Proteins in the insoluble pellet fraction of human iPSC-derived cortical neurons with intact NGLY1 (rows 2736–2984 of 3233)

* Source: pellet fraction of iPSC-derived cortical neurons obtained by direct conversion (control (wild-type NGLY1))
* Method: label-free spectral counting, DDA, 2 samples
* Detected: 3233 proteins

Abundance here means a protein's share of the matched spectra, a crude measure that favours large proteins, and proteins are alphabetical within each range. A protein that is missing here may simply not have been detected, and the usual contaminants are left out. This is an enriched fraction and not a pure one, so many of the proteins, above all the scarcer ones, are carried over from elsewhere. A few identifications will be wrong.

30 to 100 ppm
sn-1-specific diacylglycerol lipase ABHD11 (ABHD11): usual location: mitochondrion; Adhesion G protein-coupled receptor L2 (ADGRL2): usual location: postsynaptic cell membrane; Adhesion G protein-coupled receptor L3 (ADGRL3): usual location: cell membrane and postsynaptic cell membrane; Protein argonaute-2 (AGO2): usual location: cytoplasm and p-body; Axin interactor, dorsalization-associated protein (AIDA); 2-aminomuconic semialdehyde dehydrogenase (ALDH8A1): usual location: cytoplasm; Fructose-bisphosphate aldolase B (ALDOB): usual location: cytoplasm and cytosol; GDP-Man:Man(3)GlcNAc(2)-PP-Dol alpha-1,2-mannosyltransferase (ALG11): usual location: endoplasmic reticulum; Alkaline phosphatase, tissue-nonspecific isozyme (ALPL): usual location: cell membrane and extracellular vesicle membrane; Ankyrin repeat and LEM domain-containing protein 2 (ANKLE2): usual location: endoplasmic reticulum; Ankyrin repeat domain-containing protein 50 (ANKRD50): usual location: endosome; Arfaptin-2 (ARFIP2): usual location: Golgi; AT-rich interactive domain-containing protein 3B (ARID3B): usual location: nucleus; Acid ceramidase (ASAH1): usual location: lysosome and secreted; Set1/Ash2 histone methyltransferase complex subunit ASH2 (ASH2L): usual location: nucleus; Tether containing UBX domain for GLUT4 (ASPSCR1): usual location: endomembrane system and endoplasmic reticulum; Ubiquitin-like modifier-activating enzyme ATG7 (ATG7): usual location: cytoplasm and preautophagosomal structure; Plasma membrane calcium-transporting ATPase 4 (ATP2B4): usual location: cell membrane and cell projection; Renin receptor (ATP6AP2): usual location: endoplasmic reticulum and lysosome; V-type proton ATPase subunit F (ATP6V1F): usual location: cytoplasmic vesicle and secretory vesicle; Ataxin-2-like protein (ATXN2L): usual location: membrane and cytoplasm; BAG family molecular chaperone regulator 5 (BAG5); B-cell receptor-associated protein 29 (BCAP29): usual location: endoplasmic reticulum; Protein bicaudal D homolog 1 (BICD1): usual location: Golgi; TATA-binding protein-associated factor 172 (BTAF1): usual location: nucleus.
Protein Njmu-R1 (C17orf75): usual location: Golgi and cytoplasmic vesicle; Phospholipid transfer protein C2CD2L (C2CD2L): usual location: endoplasmic reticulum and cell membrane; Calumenin (CALU): usual location: endoplasmic reticulum and Golgi; Coiled-coil domain-containing protein 127 (CCDC127); Pre-mRNA-processing factor 17 (CDC40): usual location: nucleus; Parafibromin (CDC73): usual location: nucleus; CDP-diacylglycerol--inositol 3-phosphatidyltransferase (CDIPT): usual location: endoplasmic reticulum and cell membrane; Cyclin-dependent kinase 13 (CDK13/CDK12): usual location: nucleus; Charged multivesicular body protein 4a (CHMP4A): usual location: cytoplasmic vesicle membrane and late endosome membrane; Beta-chimaerin (CHN2): usual location: membrane; Protein CMSS1 (CMSS1); Cytochrome c oxidase assembly factor 7 (COA7): usual location: mitochondrion; Conserved oligomeric Golgi complex subunit 5 (COG5): usual location: cytoplasm and cytosol; Catechol O-methyltransferase domain-containing protein 1 (COMTD1): usual location: membrane; NADPH-dependent 3-demethoxyubiquinone 3-hydroxylase, mitochondrial (COQ7): usual location: mitochondrion and nucleus; Palmitoyl thioesterase CPT1C (CPT1C): usual location: cell projection and dendrite; Cytokine receptor-like factor 3 (CRLF3): usual location: cytoplasm; Protein CutA (CUTA); Dolichyl-diphosphooligosaccharide--protein glycosyltransferase subunit DAD1 (DAD1): usual location: endoplasmic reticulum; Lariat debranching enzyme (DBR1): usual location: nucleus; Serine/threonine-protein kinase DCLK2 (DCLK2): usual location: cytoplasm and cytoskeleton; Triacylglycerol hydrolase DDHD2 (DDHD2): usual location: cytoplasm and cytosol; Deoxyribose-phosphate aldolase (DERA): usual location: cytoplasm and cytoplasmic granule; Derlin-2 (DERL2): usual location: endoplasmic reticulum; Desumoylating isopeptidase 1 (DESI1): usual location: cytoplasm and nucleus.
Diacylglycerol kinase alpha (DGKA): usual location: cytoplasm and cytosol; Disks large homolog 3 (DLG3); Disks large homolog 4 (DLG4): usual location: cell membrane and postsynaptic density; ATP synthase subunit s, mitochondrial (DMAC2L): usual location: mitochondrion; DnaJ homolog subfamily C member 16 (DNAJC16): usual location: endoplasmic reticulum; Dolichol-phosphate mannosyltransferase subunit 3 (DPM3): usual location: endoplasmic reticulum; Dual specificity protein phosphatase 12 (DUSP12): usual location: nucleus and cytoplasm; 3-beta-hydroxysteroid-Delta(8),Delta(7)-isomerase (EBP): usual location: endoplasmic reticulum and nucleus; Polycomb protein EED (EED): usual location: nucleus and chromosome; ER membrane protein complex subunit 10 (EMC10): usual location: endoplasmic reticulum and secreted; Ribosomal RNA small subunit methyltransferase NEP1 (EMG1): usual location: nucleus and nucleolus; Exonuclease 3'-5' domain-containing protein 2 (EXD2): usual location: mitochondrion and nucleus; Exosome complex component RRP41 (EXOSC4): usual location: cytoplasm and nucleus; Exosome complex component MTR3 (EXOSC6): usual location: cytoplasm and nucleus; 40-kDa huntingtin-associated protein (F8A1): usual location: cytoplasm and nucleus; Fumarylacetoacetase (FAH); FAST kinase domain-containing protein 5, mitochondrial (FASTKD5): usual location: mitochondrion; Fibulin-2 (FBLN2): usual location: secreted and extracellular space; F-box/LRR-repeat protein 18 (FBXL18); Protein FRG1 (FRG1): usual location: nucleus and cajal body; Large ribosomal subunit protein mL64 (GADD45GIP1): usual location: mitochondrion and nucleus; Galactocerebrosidase (GALC): usual location: lysosome; 2-amino-3-ketobutyrate coenzyme A ligase, mitochondrial (GCAT): usual location: mitochondrion and nucleus; Glycine cleavage system H protein, mitochondrial (GCSH): usual location: mitochondrion; Glutathione hydrolase 7 (GGT7): usual location: membrane.
ARF GTPase-activating protein GIT2 (GIT2); Gap junction alpha-1 protein (GJA1): usual location: cell membrane and cell junction; Glomulin (GLMN); Guanine nucleotide-binding protein subunit beta-4 (GNB4); Golgi membrane protein 1 (GOLM1): usual location: Golgi; Histone H2A type 1 (H2AC11/H2AC12/H2AC14/…): usual location: nucleus and chromosome; HEAT repeat-containing protein 6 (HEATR6); Protein HID1 (HID1): usual location: cytoplasm and Golgi; Iron-sulfur cluster assembly factor IBA57, mitochondrial (IBA57): usual location: mitochondrion; U3 small nucleolar ribonucleoprotein protein IMP4 (IMP4): usual location: nucleus and nucleolus; Inverted formin-2 (INF2): usual location: cytoplasm and perinuclear region; Importin-11 (IPO11): usual location: cytoplasm and nucleus; Integral membrane protein 2B (ITM2B): usual location: Golgi and cell membrane; Bifunctional arginine demethylase and lysyl-hydroxylase JMJD6 (JMJD6): usual location: nucleus and nucleoplasm; 3-ketodihydrosphingosine reductase (KDSR): usual location: endoplasmic reticulum; Left-right determination factor 2 (LEFTY2/LEFTY1): usual location: secreted; Endoplasmic reticulum junction formation protein lunapark (LNPK): usual location: endoplasmic reticulum; E3 ubiquitin-protein ligase LRSAM1 (LRSAM1): usual location: cytoplasm; Limbic system-associated membrane protein (LSAMP): usual location: cell membrane; Large subunit GTPase 1 homolog (LSG1): usual location: cytoplasm and endoplasmic reticulum; Protein LSM12 (LSM12): usual location: cytoplasm; E3 ubiquitin-protein ligase listerin (LTN1): usual location: cytoplasm and cytosol; Melanoma-associated antigen D4 (MAGED4); Protein MAK16 homolog (MAK16): usual location: nucleus and nucleolus; Methyl-CpG-binding domain protein 3 (MBD3): usual location: nucleus and chromosome.
eEF1A lysine and N-terminal methyltransferase (METTL13): usual location: cytoplasm and nucleus; Mitochondrial fission factor (MFF): usual location: mitochondrion and peroxisome; Uroporphyrinogen-III synthase (Mgu): usual location: cytoplasm and cytosol; Target of rapamycin complex subunit LST8 (MLST8): usual location: lysosome and cytoplasm; MOB kinase activator 2 (MOB2): usual location: nucleus and cytoplasm; Protein MON2 homolog (MON2): usual location: early endosome membrane; Large ribosomal subunit protein mL40 (MRPL40): usual location: mitochondrion; Large ribosomal subunit protein mL49 (MRPL49): usual location: mitochondrion; Large ribosomal subunit protein mL54 (MRPL54): usual location: mitochondrion; Small ribosomal subunit protein uS10m (MRPS10): usual location: mitochondrion; Small ribosomal subunit protein uS3m (MRPS24): usual location: mitochondrion; Ribosome-recycling factor, mitochondrial (MRRF): usual location: mitochondrion; RNA-binding protein Musashi homolog 2 (MSI2): usual location: cytoplasm; Methylsterol monooxygenase 1 (MSMO1): usual location: endoplasmic reticulum; ATP synthase F(0) complex subunit a (MT-ATP6): usual location: mitochondrion; Microtubule cross-linking factor 1 (MTCL1): usual location: lateral cell membrane and apical cell membrane; Translation initiation factor IF-3, mitochondrial (MTIF3): usual location: mitochondrion; Phosphatidylinositol-3,5-bisphosphate 3-phosphatase MTMR6 (MTMR6): usual location: cytoplasm and endoplasmic reticulum; Poly(A) RNA polymerase, mitochondrial (MTPAP): usual location: cytoplasm and mitochondrion; N-alpha-acetyltransferase 50 (NAA50): usual location: cytoplasm and nucleus; Probable N-acetyltransferase 14 (NAT14): usual location: membrane; NAD(P)H-hydrate epimerase (NAXE): usual location: mitochondrion and secreted; Nuclear receptor coactivator 5 (NCOA5): usual location: nucleus; Necdin (NDN): usual location: perikaryon and nucleus; Protein NDRG3 (NDRG3).
NADH dehydrogenase [ubiquinone] 1 alpha subcomplex subunit 11 (NDUFA11): usual location: mitochondrion; NADH dehydrogenase [ubiquinone] 1 beta subcomplex subunit 3 (NDUFB3): usual location: mitochondrion; Serine/threonine-protein kinase Nek9 (NEK9): usual location: cytoplasm and nucleus; Negative elongation factor B (NELFB): usual location: nucleus; Non-homologous end-joining factor 1 (NHEJ1): usual location: nucleus and chromosome; NHL repeat-containing protein 2 (NHLRC2): usual location: cytoplasm and cytosol; H/ACA ribonucleoprotein complex subunit 2 (NHP2): usual location: nucleus and nucleolus; NF-kappa-B inhibitor-interacting Ras-like protein 2 (NKIRAS2): usual location: cytoplasm; 60S ribosomal export protein NMD3 (NMD3): usual location: cytoplasm and nucleus; Glycylpeptide N-tetradecanoyltransferase 2 (NMT2): usual location: cytoplasm and membrane; Nardilysin (NRDC): usual location: mitochondrion and cell projection; N-terminal Xaa-Pro-Lys N-methyltransferase 1 (NTMT1): usual location: nucleus; Nucleoporin p54 (NUP54): usual location: nucleus and nuclear pore complex; Oxysterol-binding protein-related protein 2 (OSBPL2): usual location: cytoplasm and cytosol; tRNA N6-adenosine threonylcarbamoyltransferase, mitochondrial (OSGEPL1): usual location: mitochondrion; Calmodulin (P62158); Serine/threonine-protein kinase PAK 3 (PAK3): usual location: cytoplasm; Paralemmin-1 (PALM): usual location: cell membrane and cell projection; cGMP-dependent 3',5'-cyclic phosphodiesterase (PDE2A): usual location: cell membrane and mitochondrion; [Pyruvate dehydrogenase (acetyl-transferring)] kinase isozyme 1, mitochondrial (PDK1): usual location: mitochondrion; Peroxisomal membrane protein 11B (PEX11B): usual location: peroxisome; Peroxisomal targeting signal 1 receptor (PEX5): usual location: cytoplasm and cytosol; Prefoldin subunit 6 (PFDN6); Phosphatidylinositol-binding clathrin assembly protein (PICALM): usual location: cell membrane and membrane; Phosphatidylinositol 4-phosphate 3-kinase C2 domain-containing subunit beta (PIK3C2B): usual location: microsome and cell membrane.
Phosphoinositide 3-kinase regulatory subunit 4 (PIK3R4): usual location: late endosome and cytoplasmic vesicle; Phosphomannomutase 2 (PMM2): usual location: cytoplasm; Bifunctional polynucleotide phosphatase/kinase (PNKP): usual location: nucleus and chromosome; GDP-fucose protein O-fucosyltransferase 1 (POFUT1): usual location: endoplasmic reticulum; DNA polymerase subunit gamma-1 (POLG): usual location: mitochondrion; DNA-directed RNA polymerase II subunit RPB11-a (POLR2J/POLR2J2/POLR2J3): usual location: nucleus; Peptidyl-prolyl cis-trans isomerase F, mitochondrial (PPIF): usual location: mitochondrion; Protein phosphatase 1F (PPM1F); Serine/threonine-protein phosphatase PP1-gamma catalytic subunit (PPP1CC): usual location: cytoplasm and nucleus; Nuclear inhibitor of protein phosphatase 1 (PPP1R8): usual location: nucleus and cytoplasm; Serine/threonine-protein phosphatase 2A 55 kDa regulatory subunit B delta isoform (PPP2R2D): usual location: cytoplasm; Prolyl endopeptidase-like (PREPL): usual location: cytoplasm and cytosol; Proteasome subunit alpha type-4 (PSMA4): usual location: cytoplasm and nucleus; Pumilio homolog 2 (PUM2): usual location: cytoplasm and cytoplasmic granule; Transcriptional regulator protein Pur-beta (PURB): usual location: nucleus; Queuosine 5'-phosphate N-glycosylase/hydrolase (QNG1); Ras-related protein Rab-23 (RAB23): usual location: cell membrane and cytoplasm; Ras-related protein Rab-9A (RAB9A): usual location: cell membrane and endoplasmic reticulum; Rab GTPase-binding effector protein 1 (RABEP1): usual location: cytoplasm and early endosome; Rab5 GDP/GTP exchange factor (RABGEF1): usual location: cytoplasm and early endosome; UV excision repair protein RAD23 homolog B (RAD23B): usual location: nucleus and cytoplasm; RAS guanyl-releasing protein 2 (RASGRP2): usual location: cytoplasm and cytosol; Serine hydrolase RBBP9 (RBBP9); N-acylglucosamine 2-epimerase (RENBP); All-trans-retinol 13,14-reductase (RETSAT): usual location: endoplasmic reticulum.
Rhomboid domain-containing protein 2 (RHBDD2): usual location: Golgi; Rho-related GTP-binding protein RhoC (RHOC): usual location: cell membrane and cleavage furrow; E3 ubiquitin-protein ligase RING1 (RING1): usual location: nucleus; Rho family-interacting cell polarization regulator 1 (RIPOR1): usual location: cytoplasm and Golgi; Regulator of microtubule dynamics protein 1 (RMDN1): usual location: cytoplasm and cytoskeleton; Ribonuclease H2 subunit B (RNASEH2B): usual location: nucleus; RING finger protein 214 (RNF214); Ribosomal protein uL24-like (RPL26L1); Ribosomal protein eS27-like (RPS27L); Small ribosomal subunit protein eS28 (RPS28): usual location: cytoplasm and cytosol; Rhotekin (RTKN); RUN and FYVE domain-containing protein 2 (RUFY2): usual location: nucleus; RUN domain-containing protein 3A (RUNDC3A); Lysosome membrane protein 2 (SCARB2): usual location: lysosome; Selenocysteine lyase (SCLY): usual location: cytoplasm and cytosol; Protein transport protein Sec24A (SEC24A): usual location: cytoplasmic vesicle and copii-coated vesicle membrane; Splicing factor 3B subunit 4 (SF3B4): usual location: nucleus; Leucine-rich repeat protein SHOC-2 (SHOC2): usual location: cytoplasm and nucleus; NAD-dependent protein deacetylase sirtuin-3, mitochondrial (SIRT3): usual location: mitochondrion; Solute carrier family 12 member 7 (SLC12A7): usual location: cell membrane; Electroneutral sodium bicarbonate exchanger 1 (SLC4A8): usual location: apical cell membrane and basolateral cell membrane; Large neutral amino acids transporter small subunit 1 (SLC7A5): usual location: apical cell membrane and cell membrane; SWI/SNF complex subunit SMARCC2 (SMARCC2): usual location: nucleus; SWI/SNF-related matrix-associated actin-dependent regulator of chromatin subfamily E member 1 (SMARCE1): usual location: nucleus; U1 small nuclear ribonucleoprotein C (SNRPC): usual location: nucleus.
Sorting nexin-27 (SNX27): usual location: early endosome membrane and cytoplasm; C-Jun-amino-terminal kinase-interacting protein 4 (SPAG9): usual location: cytoplasm and perinuclear region; Spastin (SPAST): usual location: membrane and endoplasmic reticulum; SRC kinase signaling inhibitor 1 (SRCIN1): usual location: cytoplasm and cytoskeleton; Signal recognition particle 19 kDa protein (SRP19): usual location: cytoplasm and nucleus; Serine/threonine-protein kinase 31 (STK31); SUN domain-containing ossification factor (SUCO): usual location: rough endoplasmic reticulum membrane; Supervillin (SVIL): usual location: cell membrane and cytoplasm; Symplekin (SYMPK): usual location: cytoplasm and cytoskeleton; Synaptotagmin-4 (SYT4): usual location: cytoplasmic vesicle and secretory vesicle; E3 ubiquitin-protein ligase synoviolin (SYVN1): usual location: endoplasmic reticulum; Phosphatidate cytidylyltransferase, mitochondrial (TAMM41): usual location: mitochondrion; Serine/threonine-protein kinase TAO2 (TAOK2): usual location: cytoplasmic vesicle membrane and cytoplasm; TBC1 domain family member 10B (TBC1D10B): usual location: cytoplasm and cell membrane; Transcription elongation factor A protein 1 (TCEA1): usual location: nucleus; Tuftelin-interacting protein 11 (TFIP11): usual location: cytoplasm and nucleus; THO complex subunit 5 (THOC5): usual location: nucleus and cytoplasm; Thimet oligopeptidase (THOP1): usual location: cytoplasm; tRNA (guanine(6)-N(2))-methyltransferase THUMP3 (THUMPD3): usual location: cytoplasm; Mitochondrial import inner membrane translocase subunit Tim13 (TIMM13): usual location: mitochondrion; Transmembrane emp24 domain-containing protein 4 (TMED4): usual location: endoplasmic reticulum; Transmembrane protein 120B (TMEM120B): usual location: nucleus; Transmembrane protein 245 (TMEM245): usual location: membrane; Mechanosensitive cation channel TMEM63B (TMEM63B): usual location: cell membrane and endoplasmic reticulum; Transmembrane protein 70, mitochondrial (TMEM70): usual location: mitochondrion.
Target of Myb1 membrane trafficking protein (TOM1): usual location: cytoplasm and endosome membrane; TOM1-like protein 2 (TOM1L2); Mitochondrial import receptor subunit TOM20 homolog (TOMM20): usual location: mitochondrion; Mitochondrial import receptor subunit TOM5 homolog (TOMM5): usual location: mitochondrion; E3 ubiquitin-protein ligase TRIM33 (TRIM33): usual location: nucleus; tRNA (guanine(27)-N(2))-dimethyltransferase (TRMT1L): usual location: nucleus and nucleolus; Translocator protein (TSPO): usual location: mitochondrion; Ubiquitin-conjugating enzyme E2 D1 (UBE2D1): usual location: cytoplasm; Ubiquitin-conjugating enzyme E2 variant 1 (UBE2V1/UBE2V2): usual location: nucleus; Ubiquitin conjugation factor E4 A (UBE4A): usual location: cytoplasm; Ubiquitin-like protein 5 (UBL5): usual location: cytoplasm and nucleus; E3 ubiquitin-protein ligase UHRF2 (UHRF2): usual location: nucleus and chromosome; Netrin receptor UNC5C (UNC5C): usual location: cell membrane and cell surface; Beta-ureidopropionase (UPB1): usual location: cytoplasm; Cytochrome b-c1 complex subunit 6, mitochondrial (UQCRH): usual location: mitochondrion; Ubiquitin carboxyl-terminal hydrolase 24 (USP24); Vacuolar protein sorting-associated protein 53 homolog (VPS53): usual location: Golgi and endosome membrane; Actin-binding protein WASF3 (WASF3): usual location: cytoplasm and cytoskeleton; WD repeat-containing protein 11 (WDR11): usual location: cytoplasm and cytoskeleton; XK-related protein 7 (XKR7): usual location: cell membrane; Synaptobrevin homolog YKT6 (YKT6): usual location: cytoplasm and cytosol; Zinc finger CCCH domain-containing protein 13 (ZC3H13): usual location: nucleus and nucleoplasm; E3 ubiquitin-protein ligase ZFP91 (ZFP91): usual location: nucleus; Zinc finger MYM-type protein 3 (ZMYM3): usual location: nucleus.